GATA (Glutamyl-tRNA(Gln) amidotransferase subunit A, chloroplastic/mitochondrial) in Arabidopsis thaliana

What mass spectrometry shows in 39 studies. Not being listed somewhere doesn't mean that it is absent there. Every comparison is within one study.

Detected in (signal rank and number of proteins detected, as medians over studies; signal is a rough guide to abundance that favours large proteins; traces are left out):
  leaf: no. 840 of 2900 (8 studies, middle half 700 to 940)
  seedling: no. 1200 of 4500 (16 studies, middle half 1100 to 1500)
  leaf epidermis (Arabidopsis thaliana with Fusarium graminearum): no. 1100 of 3600 (1 study)
  leaf epidermis: no. 1200 of 3700 (1 study)
  rosette: no. 1400 of 3800 (3 studies, 880 to 1500)
  shoot: no. 1500 of 4400 (5 studies, 1000 to 1900)
  seedling (Arabidopsis thaliana with Actinacidiphila bryophytorum): no. 1300 of 2400 (1 study)
  seedling (Arabidopsis thaliana with Actinacidiphila cocklensis): no. 1300 of 2400 (1 study)
  whole plant: no. 1800 of 4600 (5 studies, 1400 to 2700)
  cell suspension culture: no. 2400 of 4800 (1 study)
  seed: no. 4100 of 7800 (1 study)

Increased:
  24 h white light vs 0 h (etiolated) [whole seedlings of Arabidopsis thaliana Col-0 grown 3 days in the dark]: 3× (n=3)
  48 h white light vs 0 h (etiolated) [whole seedlings of Arabidopsis thaliana Col-0 grown 3 days in the dark]: 3.3× (n=3)
  72 h white light vs 0 h (etiolated) [whole seedlings of Arabidopsis thaliana Col-0 grown 3 days in the dark]: 3.7× (n=3)
  96 h white light vs 0 h (etiolated) [whole seedlings of Arabidopsis thaliana Col-0 grown 3 days in the dark]: 3.5× (n=3)

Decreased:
  150 mM NaCl for 2 days vs untreated, in Col-0 [seedlings of Arabidopsis thaliana Col-0]: 1.7× (n=3)
  lincomycin vs untreated, in Col-0 [6-day-old Arabidopsis thaliana Col-0 seedlings]: 4.2× (n=3)
  lincomycin vs untreated, in gun1-102 mutant [6-day-old Arabidopsis thaliana gun1-102 mutant seedlings]: 2.8× (n=3)
  var1-1 mutant vs wild type, under cold stress at 12 °C [whole Arabidopsis thaliana plants]: 1.6× (n=3)
  nitrogen starvation vs control with nitrogen [Arabidopsis thaliana Col-0 plants]: 1.7× (n=4)
  carbon starvation vs control with carbon, in atg5 knockout [Arabidopsis thaliana plants]: 1.7× (n=4)
  nitrogen starvation vs control with nitrogen, in atg5 knockout [Arabidopsis thaliana plants]: 3.2× (n=4)
  carbon starvation vs control with carbon, in atg7 knockout [Arabidopsis thaliana plants]: 1.8× (n=4); this study has 3 more such comparisons

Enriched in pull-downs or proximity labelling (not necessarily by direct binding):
  IMTACT affinity-purified vs crude mitochondrial fraction, flower buds [mitochondria from flower buds of Arabidopsis thaliana expressing the IMTACT construct]: 2.2× (n=4)